# Actg2 Actin, gamma-enteric smooth muscle in Rattus norvegicus

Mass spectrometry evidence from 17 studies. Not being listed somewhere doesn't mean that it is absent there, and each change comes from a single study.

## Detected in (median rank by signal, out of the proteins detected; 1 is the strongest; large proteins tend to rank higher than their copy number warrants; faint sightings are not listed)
  colon [#1 of 1800 (1 study)]
  bone marrow mesenchymal stromal cells [#3 of 7300 (1 study)]
  glomerulus [#32 of 6200 (1 study)]
  atrial cardiomyocytes [#49 of 4400 (1 study)]
  kidney tubules [#180 of 5900 (1 study)]
  frontal cortex [#160 of 4800 (1 study)]
  skeletal muscle [#150 of 2600 (2 studies, 110 to 200)]
  cerebellum molecular layer [#230 of 5100 (1 study)]
  lung [#230 of 3900 (2 studies, 220 to 230)]
  cerebral cortex [#260 of 3900 (1 study)]
  testis [#370 of 4200 (2 studies, 320 to 420)]
  spleen [#310 of 2600 (1 study)]
  cerebellar white matter [#520 of 4900 (1 study)]
  kidney [#850 of 6200 (4 studies, 670 to 3100)]
  NR8383 cells [#1200 of 6000 (1 study)]
  heart [#1600 of 5500 (2 studies, 860 to 2200)]
  ovary [#1200 of 2400 (1 study)]
  liver [#2000 of 4800 (2 studies, 540 to 3400)]
  INS-1E cells [#3700 of 10000 (1 study)]

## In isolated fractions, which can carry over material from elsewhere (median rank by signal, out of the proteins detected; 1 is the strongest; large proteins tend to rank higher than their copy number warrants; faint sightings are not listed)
  liver, microsomes [#280 of 5400 (1 study)]
  INS-1E cells, nucleus [#1200 of 9300 (1 study)]
  INS-1E cells, cytoplasm [#1500 of 6800 (1 study)]

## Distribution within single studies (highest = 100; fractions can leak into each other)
  heart 100, skeletal muscle 13, lung 7, spleen 5, down to liver 1
  skeletal muscle 100, lung 30, testis 20, kidney 8
  fractions of INS-1E cells: nucleus 100, cytoplasm 71, whole 18, membranes 17

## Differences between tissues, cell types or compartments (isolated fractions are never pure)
  cytoplasm vs total lysate — Rattus norvegicus INS-1E cells — 3.1x higher (n=3)
  nucleus vs total lysate — Rattus norvegicus INS-1E cells — 5.3x higher (n=3)
  kidney vs lung — Rattus norvegicus — 3.3x lower (n=8, technical repeats)
  tubules vs glomeruli, after ex vivo perifusion — Rattus norvegicus — 2.8x lower (n=3)
  liver vs brain — Rattus norvegicus — 4.8x lower (n=8, technical repeats)
  lung vs kidney — Rattus norvegicus — 3.4x higher (n=4)
  skeletal muscle vs heart — Rattus norvegicus — 6.8x lower (n=8, technical repeats)
  leg muscle vs kidney — Rattus norvegicus — 11x higher (n=4)
  testis vs kidney — Rattus norvegicus — 2.3x higher (n=4)